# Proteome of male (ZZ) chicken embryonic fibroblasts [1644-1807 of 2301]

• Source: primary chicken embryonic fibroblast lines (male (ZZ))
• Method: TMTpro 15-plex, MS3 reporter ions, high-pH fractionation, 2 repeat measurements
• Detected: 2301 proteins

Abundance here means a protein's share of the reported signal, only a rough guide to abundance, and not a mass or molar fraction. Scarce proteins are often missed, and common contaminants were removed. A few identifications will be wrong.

{"rank": 1644, "gene": "UAP1L1", "description": "submitted name: UDP-N-acetylglucosamine pyrophosphorylase 1 like 1", "abundance (ppm)": 49}
{"rank": 1645, "gene": "ISCU", "description": "submitted name: Iron-sulfur cluster assembly enzyme", "abundance (ppm)": 49}
{"rank": 1646, "gene": "ENPP3", "description": "submitted name: Ectonucleotide pyrophosphatase/phosphodiesterase 3", "abundance (ppm)": 48}
{"rank": 1647, "gene": "PDE6D", "description": "Retinal rod rhodopsin-sensitive cGMP 3',5'-cyclic phosphodiesterase subunit delta", "abundance (ppm)": 48}
{"rank": 1648, "gene": "RWDD1", "description": "submitted name: RWD domain containing 1", "abundance (ppm)": 48}
{"rank": 1649, "gene": "SNAP23", "description": "Synaptosomal-associated protein", "abundance (ppm)": 48}
{"rank": 1650, "gene": "SHC1", "description": "submitted name: SHC adaptor protein 1", "abundance (ppm)": 48}
{"rank": 1651, "gene": "SFXN3", "description": "submitted name: Sideroflexin 3", "abundance (ppm)": 48}
{"rank": 1652, "gene": "PBRM1", "description": "Protein polybromo-1", "abundance (ppm)": 48}
{"rank": 1653, "gene": "SAMM50", "description": "submitted name: SAMM50 sorting and assembly machinery component", "abundance (ppm)": 48}
{"rank": 1654, "gene": "PAPOLB", "description": "Poly(A) polymerase", "abundance (ppm)": 48}
{"rank": 1655, "gene": "VPS45", "description": "submitted name: Vacuolar protein sorting 45 homolog", "abundance (ppm)": 48}
{"rank": 1656, "gene": "UBE2O", "description": "submitted name: Ubiquitin conjugating enzyme E2 O", "abundance (ppm)": 48}
{"rank": 1657, "gene": "HNRNPLL", "description": "submitted name: Heteroous nuclear ribonucleoprotein L like", "abundance (ppm)": 48}
{"rank": 1658, "gene": "CUL4B", "description": "submitted name: Cullin 4B", "abundance (ppm)": 48}
{"rank": 1659, "gene": "DHODH", "description": "Dihydroorotate dehydrogenase (quinone), mitochondrial", "abundance (ppm)": 48}
{"rank": 1660, "gene": "C4BPM", "description": "submitted name: Complement component 4 binding protein, membrane", "abundance (ppm)": 48}
{"rank": 1661, "gene": "UQCRFS1", "description": "Cytochrome b-c1 complex subunit Rieske, mitochondrial", "abundance (ppm)": 48}
{"rank": 1662, "gene": "XPO5", "description": "submitted name: Exportin 5", "abundance (ppm)": 47}
{"rank": 1663, "gene": "GALM", "description": "Aldose 1-epimerase", "abundance (ppm)": 47}
{"rank": 1664, "gene": "PROSC", "description": "Pyridoxal phosphate homeostasis protein", "abundance (ppm)": 47}
{"rank": 1665, "gene": "SMG6", "description": "submitted name: SMG6 nonsense mediated mRNA decay factor", "abundance (ppm)": 47}
{"rank": 1666, "gene": "TBC1D8B", "description": "submitted name: TBC1 domain family member 8B", "abundance (ppm)": 47}
{"rank": 1667, "gene": "A0A8V1ABB1", "description": "submitted name: RAB8A, member RAS oncogene family", "abundance (ppm)": 47}
{"rank": 1668, "gene": "A0A8V1A944", "description": "Translation elongation factor EFTs/EF1B dimerisation domain-containing protein", "abundance (ppm)": 47}
{"rank": 1669, "gene": "STX7", "description": "submitted name: Syntaxin 7", "abundance (ppm)": 47}
{"rank": 1670, "gene": "ZW10", "description": "submitted name: Zw10 protein", "abundance (ppm)": 47}
{"rank": 1671, "gene": "ZC3H15", "description": "Zinc finger CCCH domain-containing protein 15", "abundance (ppm)": 47}
{"rank": 1672, "gene": "CCS", "description": "Superoxide dismutase copper chaperone", "abundance (ppm)": 47}
{"rank": 1673, "gene": "KRAS", "description": "submitted name: KRAS proto-onco, GTPase", "abundance (ppm)": 47}
{"rank": 1674, "gene": "MRPL40", "description": "submitted name: Mitochondrial ribosomal protein L40", "abundance (ppm)": 46}
{"rank": 1675, "gene": "SMARCB1", "description": "SWI/SNF-related matrix-associated actin-dependent regulator of chromatin subfamily B member 1", "abundance (ppm)": 46}
{"rank": 1676, "gene": "PARP4", "description": "Poly [ADP-ribose] polymerase", "abundance (ppm)": 46}
{"rank": 1677, "gene": "cdk6", "description": "submitted name: Cyclin dependent kinase 6", "abundance (ppm)": 46}
{"rank": 1678, "gene": "CAT", "description": "Catalase", "abundance (ppm)": 46}
{"rank": 1679, "gene": "VPS26B", "description": "submitted name: VPS26, retromer complex component B", "abundance (ppm)": 46}
{"rank": 1680, "gene": "DNAJC13", "description": "submitted name: DnaJ heat shock protein family (Hsp40) member C13", "abundance (ppm)": 46}
{"rank": 1681, "gene": "UBE2L3", "description": "submitted name: Ubiquitin conjugating enzyme E2 L3", "abundance (ppm)": 46}
{"rank": 1682, "gene": "LAP3", "description": "Cytosol aminopeptidase", "abundance (ppm)": 46}
{"rank": 1683, "gene": "WDR5B", "description": "submitted name: WD repeat domain 5B", "abundance (ppm)": 46}
{"rank": 1684, "gene": "chApex1", "description": "DNA-(apurinic or apyrimidinic site) endonuclease", "abundance (ppm)": 46}
{"rank": 1685, "gene": "POLR2B", "description": "DNA-directed RNA polymerase subunit beta", "abundance (ppm)": 46}
{"rank": 1686, "gene": "LSAMP", "description": "submitted name: ChLAMP, g11-isoform", "abundance (ppm)": 46}
{"rank": 1687, "gene": "MCMBP", "description": "Mini-chromosome maintenance complex-binding protein", "abundance (ppm)": 45}
{"rank": 1688, "gene": "AP1M1", "description": "AP-1 complex subunit mu-1", "abundance (ppm)": 45}
{"rank": 1689, "gene": "PRKCA", "description": "Protein kinase C", "abundance (ppm)": 45}
{"rank": 1690, "gene": "GNAI1", "description": "submitted name: G protein subunit alpha i1", "abundance (ppm)": 45}
{"rank": 1691, "gene": "ABCD3", "description": "submitted name: ATP binding cassette subfamily D member 3", "abundance (ppm)": 45}
{"rank": 1692, "gene": "PGRMC2", "description": "submitted name: Progesterone receptor membrane component 2", "abundance (ppm)": 45}
{"rank": 1693, "gene": "NSUN2", "description": "tRNA (cytosine(34)-C(5))-methyltransferase", "abundance (ppm)": 45}
{"rank": 1694, "gene": "RCJMB04_34f9", "description": "PDZ GRASP-type domain-containing protein", "abundance (ppm)": 45}
{"rank": 1695, "gene": "EHBP1", "description": "submitted name: EH domain binding protein 1", "abundance (ppm)": 45}
{"rank": 1696, "gene": "GATAD2B", "description": "submitted name: GATA zinc finger domain containing 2B", "abundance (ppm)": 45}
{"rank": 1697, "gene": "SACS", "description": "submitted name: Sacsin molecular chaperone", "abundance (ppm)": 45}
{"rank": 1698, "gene": "FAHD2A", "description": "submitted name: Fumarylacetoacetate hydrolase domain containing 2A", "abundance (ppm)": 44}
{"rank": 1699, "gene": "PPP6R2", "description": "submitted name: Protein phosphatase 6 regulatory subunit 2", "abundance (ppm)": 44}
{"rank": 1700, "gene": "VSNL1", "description": "submitted name: Visinin like 1", "abundance (ppm)": 44}
{"rank": 1701, "gene": "LARP7", "description": "La-related protein 7", "abundance (ppm)": 44}
{"rank": 1702, "gene": "FLAD1", "description": "FAD synthase", "abundance (ppm)": 44}
{"rank": 1703, "gene": "SCAMP3", "description": "Secretory carrier-associated membrane protein", "abundance (ppm)": 44}
{"rank": 1704, "gene": "PIN1", "description": "Peptidyl-prolyl cis-trans isomerase", "abundance (ppm)": 44}
{"rank": 1705, "gene": "RRS1", "description": "Ribosome biogenesis regulatory protein", "abundance (ppm)": 44}
{"rank": 1706, "gene": "CUL5", "description": "submitted name: Cullin 5", "abundance (ppm)": 44}
{"rank": 1707, "gene": "HCCS", "description": "Holocytochrome c-type synthase", "abundance (ppm)": 43}
{"rank": 1708, "gene": "PCYOX1", "description": "submitted name: Prenylcysteine oxidase 1", "abundance (ppm)": 43}
{"rank": 1709, "gene": "KIF3A", "description": "Kinesin-like protein", "abundance (ppm)": 43}
{"rank": 1710, "gene": "PRIM1", "description": "DNA primase", "abundance (ppm)": 43}
{"rank": 1711, "gene": "TUBG1", "description": "Tubulin gamma chain", "abundance (ppm)": 43}
{"rank": 1712, "gene": "ATP1A3", "description": "Sodium/potassium-transporting ATPase subunit alpha-3", "abundance (ppm)": 43}
{"rank": 1713, "gene": "TMEM87B", "description": "submitted name: Transmembrane protein 87A", "abundance (ppm)": 43}
{"rank": 1714, "gene": "LOC418170", "description": "NADP-dependent oxidoreductase domain-containing protein", "abundance (ppm)": 43}
{"rank": 1715, "gene": "GEMIN5", "description": "submitted name: Gem nuclear organelle associated protein 5", "abundance (ppm)": 43}
{"rank": 1716, "gene": "SNTB2", "description": "submitted name: Syntrophin beta 2", "abundance (ppm)": 43}
{"rank": 1717, "gene": "SNRPD1", "description": "Small nuclear ribonucleoprotein Sm D1", "abundance (ppm)": 43}
{"rank": 1718, "gene": "OAT", "description": "Ornithine aminotransferase", "abundance (ppm)": 43}
{"rank": 1719, "gene": "MIA2", "description": "SH3 domain-containing protein", "abundance (ppm)": 42}
{"rank": 1720, "gene": "IPO11", "description": "submitted name: Importin 11", "abundance (ppm)": 42}
{"rank": 1721, "gene": "FKBP15", "description": "peptidylprolyl isomerase", "abundance (ppm)": 42}
{"rank": 1722, "gene": "UBE2J1", "description": "submitted name: Ubiquitin conjugating enzyme E2 J1", "abundance (ppm)": 42}
{"rank": 1723, "gene": "PCYT1A", "description": "choline-phosphate cytidylyltransferase", "abundance (ppm)": 42}
{"rank": 1724, "gene": "PLEKHO2", "description": "submitted name: Pleckstrin homology domain containing O2", "abundance (ppm)": 42}
{"rank": 1725, "gene": "SAFB", "description": "submitted name: Uncharacterized protein", "abundance (ppm)": 42}
{"rank": 1726, "gene": "MYO1E", "description": "submitted name: Myosin IE", "abundance (ppm)": 42}
{"rank": 1727, "gene": "EEF2K", "description": "Eukaryotic elongation factor 2 kinase", "abundance (ppm)": 42}
{"rank": 1728, "gene": "SEPTIN8", "description": "Septin", "abundance (ppm)": 42}
{"rank": 1729, "gene": "KHDRBS1", "description": "submitted name: KH RNA binding domain containing, signal transduction associated 1", "abundance (ppm)": 41}
{"rank": 1730, "gene": "LSM8", "description": "U6 snRNA-associated Sm-like protein LSm8", "abundance (ppm)": 41}
{"rank": 1731, "gene": "NDUFS4", "description": "NADH dehydrogenase [ubiquinone] iron-sulfur protein 4, mitochondrial", "abundance (ppm)": 41}
{"rank": 1732, "gene": "GLUD1", "description": "Glutamate dehydrogenase 1, mitochondrial", "abundance (ppm)": 41}
{"rank": 1733, "gene": "PROS1", "description": "submitted name: Protein S", "abundance (ppm)": 41}
{"rank": 1734, "gene": "NUMA1", "description": "submitted name: Nuclear mitotic apparatus protein 1", "abundance (ppm)": 41}
{"rank": 1735, "gene": "PURA", "description": "submitted name: Purine rich element binding protein A", "abundance (ppm)": 41}
{"rank": 1736, "gene": "TACC3", "description": "submitted name: Transforming acidic coiled-coil containing protein 3", "abundance (ppm)": 41}
{"rank": 1737, "gene": "A0A8V0X7S8", "description": "RHD domain-containing protein", "abundance (ppm)": 41}
{"rank": 1738, "gene": "UBXN4", "description": "submitted name: UBX domain protein 4", "abundance (ppm)": 41}
{"rank": 1739, "gene": "FAM107B", "description": "submitted name: Family with sequence similarity 107 member B", "abundance (ppm)": 41}
{"rank": 1740, "gene": "AARSD1", "description": "submitted name: Alanyl-tRNA synthetase domain containing 1", "abundance (ppm)": 41}
{"rank": 1741, "gene": "EIF2B4", "description": "submitted name: Eukaryotic translation initiation factor 2B subunit delta", "abundance (ppm)": 41}
{"rank": 1742, "gene": "TMCO1", "description": "Calcium load-activated calcium channel", "abundance (ppm)": 41}
{"rank": 1743, "gene": "RANBP3", "description": "submitted name: RAN binding protein 3", "abundance (ppm)": 40}
{"rank": 1744, "gene": "ATG3", "description": "Ubiquitin-like-conjugating enzyme ATG3", "abundance (ppm)": 40}
{"rank": 1745, "gene": "PIGS", "description": "submitted name: Phosphatidylinositol glycan anchor biosynthesis class S", "abundance (ppm)": 40}
{"rank": 1746, "gene": "SH3GLB1", "description": "Endophilin-B1", "abundance (ppm)": 40}
{"rank": 1747, "gene": "PPIC", "description": "Peptidyl-prolyl cis-trans isomerase", "abundance (ppm)": 40}
{"rank": 1748, "gene": "GALK1", "description": "submitted name: Galactokinase 1", "abundance (ppm)": 40}
{"rank": 1749, "gene": "TBL3", "description": "submitted name: Transducin beta like 3", "abundance (ppm)": 40}
{"rank": 1750, "gene": "IQGAP2", "description": "submitted name: IQ motif containing GTPase activating protein 2", "abundance (ppm)": 40}
{"rank": 1751, "gene": "BOD1L1", "description": "submitted name: Biorientation of chromosomes in cell division 1 like 1", "abundance (ppm)": 40}
{"rank": 1752, "gene": "ATP5E", "description": "ATP5E synthase", "abundance (ppm)": 40}
{"rank": 1753, "gene": "TRIP12", "description": "E3 ubiquitin-protein ligase", "abundance (ppm)": 40}
{"rank": 1754, "gene": "RNPEP", "description": "submitted name: Arginyl aminopeptidase", "abundance (ppm)": 40}
{"rank": 1755, "gene": "IQSEC1", "description": "submitted name: IQ motif and Sec7 domain ArfGEF 1", "abundance (ppm)": 39}
{"rank": 1756, "gene": "ITGA1", "description": "submitted name: Integrin subunit alpha 1", "abundance (ppm)": 39}
{"rank": 1757, "gene": "MAT1A", "description": "S-adenosylmethionine synthase", "abundance (ppm)": 39}
{"rank": 1758, "gene": "CPNE1", "description": "submitted name: Copine 1", "abundance (ppm)": 39}
{"rank": 1759, "gene": "SULT1E1", "description": "Sulfotransferase", "abundance (ppm)": 39}
{"rank": 1760, "gene": "NCAPG", "description": "submitted name: Non-SMC condensin I complex subunit G", "abundance (ppm)": 39}
{"rank": 1761, "gene": "RCJMB04_1i18", "description": "N-acetylgalactosamine kinase", "abundance (ppm)": 39}
{"rank": 1762, "gene": "EMC3", "description": "ER membrane protein complex subunit 3", "abundance (ppm)": 39}
{"rank": 1763, "gene": "BBOX1", "description": "gamma-butyrobetaine dioxygenase", "abundance (ppm)": 39}
{"rank": 1764, "gene": "rbf", "description": "ATP synthase subunit e, mitochondrial", "abundance (ppm)": 39}
{"rank": 1765, "gene": "HGH1", "description": "Protein HGH1 homolog", "abundance (ppm)": 39}
{"rank": 1766, "gene": "DPP9", "description": "submitted name: Dipeptidyl peptidase 9", "abundance (ppm)": 39}
{"rank": 1767, "gene": "MCU", "description": "Calcium uniporter protein", "abundance (ppm)": 39}
{"rank": 1768, "gene": "OGFOD1", "description": "Prolyl 3-hydroxylase OGFOD1", "abundance (ppm)": 39}
{"rank": 1769, "gene": "PDGFRB", "description": "receptor protein-tyrosine kinase", "abundance (ppm)": 39}
{"rank": 1770, "gene": "RAB3A", "description": "Ras-related protein Rab-3", "abundance (ppm)": 38}
{"rank": 1771, "gene": "SEH1L", "description": "submitted name: SEH1 like nucleoporin", "abundance (ppm)": 38}
{"rank": 1772, "gene": "STX2", "description": "submitted name: Syntaxin 2", "abundance (ppm)": 38}
{"rank": 1773, "gene": "ADI1", "description": "Acireductone dioxygenase", "abundance (ppm)": 38}
{"rank": 1774, "gene": "SCARB2", "description": "submitted name: Scavenger receptor class B member 2", "abundance (ppm)": 38}
{"rank": 1775, "gene": "LYAR", "description": "submitted name: Ly1 antibody reactive", "abundance (ppm)": 38}
{"rank": 1776, "gene": "SRPK1", "description": "submitted name: SRSF protein kinase 1", "abundance (ppm)": 38}
{"rank": 1777, "gene": "RNF175", "description": "submitted name: Ring finger protein 121", "abundance (ppm)": 38}
{"rank": 1778, "gene": "RBM22", "description": "Pre-mRNA-splicing factor RBM22", "abundance (ppm)": 37}
{"rank": 1779, "gene": "ATP13A1", "description": "submitted name: ATPase 13A1", "abundance (ppm)": 37}
{"rank": 1780, "gene": "NUP160", "description": "submitted name: Nucleoporin 160", "abundance (ppm)": 37}
{"rank": 1781, "gene": "MAT2B", "description": "Methionine adenosyltransferase 2 subunit beta", "abundance (ppm)": 37}
{"rank": 1782, "gene": "C16orf62", "description": "VPS35 endosomal protein-sorting factor-like", "abundance (ppm)": 37}
{"rank": 1783, "gene": "STK4", "description": "non-specific serine/threonine protein kinase", "abundance (ppm)": 37}
{"rank": 1784, "gene": "HBS1L", "description": "HBS1-like protein", "abundance (ppm)": 37}
{"rank": 1785, "gene": "MAPK14", "description": "mitogen-activated protein kinase", "abundance (ppm)": 36}
{"rank": 1786, "gene": "EIF3M", "description": "Eukaryotic translation initiation factor 3 subunit M", "abundance (ppm)": 36}
{"rank": 1787, "gene": "MRPL46", "description": "submitted name: Mitochondrial ribosomal protein L46", "abundance (ppm)": 36}
{"rank": 1788, "gene": "AKAP8", "description": "submitted name: A-kinase anchoring protein 8", "abundance (ppm)": 36}
{"rank": 1789, "gene": "WASF2", "description": "Wiskott-Aldrich syndrome protein family member", "abundance (ppm)": 36}
{"rank": 1790, "gene": "RAB3GAP2", "description": "submitted name: RAB3 GTPase activating non-catalytic protein subunit 2", "abundance (ppm)": 36}
{"rank": 1791, "gene": "ZC3H18", "description": "submitted name: Zinc finger CCCH-type containing 18", "abundance (ppm)": 36}
{"rank": 1792, "gene": "RCJMB04_11i7", "description": "Ubiquitin carboxyl-terminal hydrolase", "abundance (ppm)": 36}
{"rank": 1793, "gene": "TCF4", "description": "submitted name: Transcription factor 4", "abundance (ppm)": 36}
{"rank": 1794, "gene": "PIP4K2C", "description": "submitted name: Phosphatidylinositol-5-phosphate 4-kinase type 2 gamma", "abundance (ppm)": 36}
{"rank": 1795, "gene": "NUP188", "description": "submitted name: Nucleoporin 188", "abundance (ppm)": 36}
{"rank": 1796, "gene": "CHST3", "description": "Sulfotransferase", "abundance (ppm)": 36}
{"rank": 1797, "gene": "IDI2", "description": "isopentenyl-diphosphate Delta-isomerase", "abundance (ppm)": 36}
{"rank": 1798, "gene": "WDR4", "description": "tRNA (guanine-N(7)-)-methyltransferase non-catalytic subunit WDR4", "abundance (ppm)": 36}
{"rank": 1799, "gene": "KANK4", "description": "submitted name: KN motif and ankyrin repeat domains 4", "abundance (ppm)": 36}
{"rank": 1800, "gene": "Q8QGD9", "description": "Galectin", "abundance (ppm)": 36}
{"rank": 1801, "gene": "ASH2L", "description": "submitted name: ASH2 like histone lysine methyltransferase complex subunit", "abundance (ppm)": 35}
{"rank": 1802, "gene": "AP3M1", "description": "AP-3 complex subunit mu-1", "abundance (ppm)": 35}
{"rank": 1803, "gene": "NDUFB5", "description": "NADH dehydrogenase [ubiquinone] 1 beta subcomplex subunit 5, mitochondrial", "abundance (ppm)": 35}
{"rank": 1804, "gene": "MAN2A1", "description": "Alpha-mannosidase", "abundance (ppm)": 35}
{"rank": 1805, "gene": "XRCC5", "description": "submitted name: X-ray repair cross complementing 5", "abundance (ppm)": 35}
{"rank": 1806, "gene": "RFC4", "description": "submitted name: Replication factor C subunit 4", "abundance (ppm)": 35}
{"rank": 1807, "gene": "ZBTB10", "description": "submitted name: Zinc finger and BTB domain containing 10", "abundance (ppm)": 35}